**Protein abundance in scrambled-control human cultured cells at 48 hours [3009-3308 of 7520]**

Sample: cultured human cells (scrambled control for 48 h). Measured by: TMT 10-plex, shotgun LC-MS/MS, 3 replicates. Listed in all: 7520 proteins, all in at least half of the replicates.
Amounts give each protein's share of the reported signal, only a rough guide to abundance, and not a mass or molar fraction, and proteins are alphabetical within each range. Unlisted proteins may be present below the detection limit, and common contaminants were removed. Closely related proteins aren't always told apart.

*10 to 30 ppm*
- AAAS [Q9NRG9]
- AARSD1 [Q9BTE6]
- ACOT8 [O14734]
- ACSF3 [Q4G176]
- ACYP1 [P07311]
- ADNP [Q9H2P0]
- ADPRS [Q9NX46]
- AFAP1L2 [Q8N4X5]
- AGO3 [Q9H9G7]
- AJUBA [Q96IF1]
- AK5 [Q9Y6K8]
- AKAP9 [Q99996]
- AKT1 [P31749]
- AKT2 [P31751]
- ALG2 [Q9H553]
- AP2S1 [P53680]
- APIP [Q96GX9]
- APOE [P02649]
- ARHGAP45 [Q92619]
- ARHGEF12 [Q9NZN5]
- ARL2 [P36404]
- ASL [P04424]
- ATAD1 [Q8NBU5]
- ATG2A [Q2TAZ0]
- ATL2 [Q8NHH9]
- ATP6V0D1 [P61421]
- BAZ2A [Q9UIF9]
- BIN1 [O00499]
- BLTP3B [A0JNW5]
- BNIP1 [Q12981]
- BPNT2 [Q9NX62]
- BPTF [Q12830]
- BRD8 [Q9H0E9]
- BROX [Q5VW32]
- BST2 [Q10589]
- C9orf78 [Q9NZ63]
- CAMSAP2 [Q08AD1]
- CCDC22 [O60826]
- CCDC93 [Q567U6]
- CDC16 [Q13042]
- CDH11 [P55287]
- CEP131 [Q9UPN4]
- CEP55 [Q53EZ4]
- CETN2 [P41208]
- CHD2 [O14647]
- CHD8 [Q9HCK8]
- CIP2A [Q8TCG1]
- CLPTM1L [Q96KA5]
- CMTM6 [Q9NX76]
- CNPY3 [Q9BT09]
- COG4 [Q9H9E3]
- COPS6 [Q7L5N1]
- COPZ1 [P61923]
- COX7B [P24311]
- CPPED1 [Q9BRF8]
- CRIP2 [P52943]
- CSRP2 [Q16527]
- CYP51A1 [Q16850]
- CYRIA [Q9H0Q0]
- DCPS [Q96C86]
- DCTD [P32321]
- DHX57 [Q6P158]
- DMAC2L [Q99766]
- DNAJB12 [Q9NXW2]
- DNAJC1 [Q96KC8]
- DOCK6 [Q96HP0]
- DUSP3 [P51452]
- ELL [P55199]
- ELP2 [Q6IA86]
- EML2 [O95834]
- EML3 [Q32P44]
- EPB41L1 [Q9H4G0]
- ERCC3 [P19447]
- EXOC6B [Q9Y2D4]
- EXOC8 [Q8IYI6]
- EXOSC6 [Q5RKV6]
- FAM98A [Q8NCA5]
- FERMT1 [Q9BQL6]
- FHL1 [Q13642]
- FKBP14 [Q9NWM8]
- FMNL3 [Q8IVF7]
- FNTA [P49354]
- GGA3 [Q9NZ52]
- GLTP [Q9NZD2]
- GNG5 [P63218]
- GNPNAT1 [Q96EK6]
- GOLM1 [Q8NBJ4]
- GPHN [Q9NQX3]
- GPKOW [Q92917]
- GRIPAP1 [Q4V328]
- GTF3C5 [Q9Y5Q8]
- GYS1 [P13807]
- HDHD5 [Q9BXW7]
- HECTD3 [Q5T447]
- HELLS [Q9NRZ9]
- HSPA13 [P48723]
- IFNGR1 [P15260]
- INPP4B [O15327]
- IRF2BPL [Q9H1B7]
- ITM2B [Q9Y287]
- KHDC4 [Q7Z7F0]
- KIF13B [Q9NQT8]
- KIF4B [Q2VIQ3]
- KIFC1 [Q9BW19]
- KMT2C [Q8NEZ4]
- LAMB2 [P55268]
- LAMC2 [Q13753]
- LARP4 [Q71RC2]
- LIMS1 [P48059]
- LLGL1 [Q15334]
- LRRC8E [Q6NSJ5]
- LSM12 [Q3MHD2]
- LSS [P48449]
- LZTFL1 [Q9NQ48]
- MADD [Q8WXG6]
- MAEA [Q7L5Y9]
- MAN1B1 [Q9UKM7]
- MAP2K4 [P45985]
- MAP3K20 [Q9NYL2]
- MAPK8IP3 [Q9UPT6]
- MAPRE2 [Q15555]
- MED23 [Q9ULK4]
- MET [P08581]
- METTL5 [Q9NRN9]
- MFGE8 [Q08431]
- MFN2 [O95140]
- MGA [Q8IWI9]
- MGAT2 [Q10469]
- MICU1 [Q9BPX6]
- MOB3A [Q96BX8]
- MPP1 [Q00013]
- MPZL1 [O95297]
- MRPL13 [Q9BYD1]
- MRPL27 [Q9P0M9]
- MRPL28 [Q13084]
- MRPL32 [Q9BYC8]
- MRPL40 [Q9NQ50]
- MRPL47 [Q9HD33]
- MRPL53 [Q96EL3]
- MSH3 [P20585]
- MSTO1 [Q9BUK6]
- MVK [Q03426]
- MYADM [Q96S97]
- MYO5A [Q9Y4I1]
- NAA20 [P61599]
- NACC1 [Q96RE7]
- NCBP2 [P52298]
- NCDN [Q9UBB6]
- NDRG3 [Q9UGV2]
- NDUFA12 [Q9UI09]
- NDUFA2 [O43678]
- NDUFB9 [Q9Y6M9]
- NFATC2 [Q13469]
- NFIC [P08651]
- NFS1 [Q9Y697]
- NOL8 [Q76FK4]
- NSRP1 [Q9H0G5]
- NTMT1 [Q9BV86]
- NUB1 [Q9Y5A7]
- NUDT15 [Q9NV35]
- NUP35 [Q8NFH5]
- NUP62 [P37198]
- OCRL [Q01968]
- PAK1IP1 [Q9NWT1]
- PALS1 [Q8N3R9]
- PANK2 [Q9BZ23]
- PBXIP1 [Q96AQ6]
- PCBD1 [P61457]
- PDCL3 [Q9H2J4]
- PDPR [Q8NCN5]
- PHC2 [Q8IXK0]
- PHF20L1 [A8MW92]
- PHF3 [Q92576]
- PIK3C3 [Q8NEB9]
- PIK3R1 [P27986]
- PIP4K2B [P78356]
- PIP4K2C [Q8TBX8]
- PIP5K1A [Q99755]
- PITHD1 [Q9GZP4]
- PLEKHA5 [Q9HAU0]
- PLXNA2 [O75051]
- PNO1 [Q9NRX1]
- POLDIP2 [Q9Y2S7]
- POLR1B [Q9H9Y6]
- POLR2E [P19388]
- POLR3A [O14802]
- PPCS [Q9HAB8]
- PPP3CC [P48454]
- PPP4R3B [Q5MIZ7]
- PREB [Q9HCU5]
- PRKCZ [Q05513]
- PRPF38B [Q5VTL8]
- PSME3IP1 [Q9GZU8]
- PTDSS1 [P48651]
- PTMA [P06454]
- PTPN14 [Q15678]
- PTPRK [Q15262]
- PUS7 [Q96PZ0]
- PYCR3 [Q53H96]
- QTRT2 [Q9H974]
- RAB11FIP1 [Q6WKZ4]
- RAB29 [O14966]
- RAB31 [Q13636]
- RAB32 [Q13637]
- RAP2B [P61225]
- RASA1 [P20936]
- RASA3 [Q14644]
- RBM19 [Q9Y4C8]
- RBM42 [Q9BTD8]
- RBM7 [Q9Y580]
- RDH14 [Q9HBH5]
- RIMOC1 [A6NDU8]
- RIPOR1 [Q6ZS17]
- RNASEL [Q05823]
- RNF114 [Q9Y508]
- RPL39 [P62891]
- RRM2B [Q7LG56]
- RRP8 [O43159]
- RTF2 [Q9BY42]
- SACS [Q9NZJ4]
- SC5D [O75845]
- SCAMP1 [O15126]
- SH3BP5L [Q7L8J4]
- SH3GLB2 [Q9NR46]
- SHMT1 [P34896]
- SKIC8 [Q9GZS3]
- SLBP [Q14493]
- SLC12A2 [P55011]
- SLC25A32 [Q9H2D1]
- SLC2A3 [P11169]
- SLC35B2 [Q8TB61]
- SLC39A14 [Q15043]
- SLC4A1AP [Q9BWU0]
- SLC4A7 [Q9Y6M7]
- SLMAP [Q14BN4]
- SMARCE1 [Q969G3]
- SMG1 [Q96Q15]
- SMNDC1 [O75940]
- SMYD2 [Q9NRG4]
- SNTB2 [Q13425]
- SPANXD [Q9BXN6]
- STAT5A [P42229]
- STAT5B [P51692]
- STEAP3 [Q658P3]
- STX6 [O43752]
- SUMO3 [P55854]
- SUN2 [Q9UH99]
- SYPL1 [Q16563]
- TANC1 [Q9C0D5]
- TAOK1 [Q7L7X3]
- TASOR [Q9UK61]
- TBC1D23 [Q9NUY8]
- TBC1D9B [Q66K14]
- THOC7 [Q6I9Y2]
- THUMPD1 [Q9NXG2]
- TIMM10 [P62072]
- TJAP1 [Q5JTD0]
- TMEM179B [Q7Z7N9]
- TMEM63B [Q5T3F8]
- TMEM70 [Q9BUB7]
- TMEM87B [Q96K49]
- TMOD2 [Q9NZR1]
- TMX3 [Q96JJ7]
- TOR4A [Q9NXH8]
- TRIM16 [O95361]
- TRIM21 [P19474]
- TRIM33 [Q9UPN9]
- TRIP6 [Q15654]
- TRMT1L [Q7Z2T5]
- TRMT5 [Q32P41]
- TRMT61A [Q96FX7]
- TRRAP [Q9Y4A5]
- TSPAN14 [Q8NG11]
- TTC4 [O95801]
- TTI1 [O43156]
- TUSC3 [Q13454]
- TXNDC9 [O14530]
- UBAP2 [Q5T6F2]
- UBE2D1 [P51668]
- UBE3C [Q15386]
- UBR2 [Q8IWV8]
- UTP18 [Q9Y5J1]
- UTP20 [O75691]
- UTP25 [Q68CQ4]
- VPS11 [Q9H270]
- VPS25 [Q9BRG1]
- VTI1A [Q96AJ9]
- WDR18 [Q9BV38]
- WDR37 [Q9Y2I8]
- WDR46 [O15213]
- WDR62 [O43379]
- WDR74 [Q6RFH5]
- WRNIP1 [Q96S55]
- XAB2 [Q9HCS7]
- XPO4 [Q9C0E2]
- YIPF4 [Q9BSR8]
- ZC3H13 [Q5T200]
- ZC3H7A [Q8IWR0]
- ZCCHC3 [Q9NUD5]
- ZFAND1 [Q8TCF1]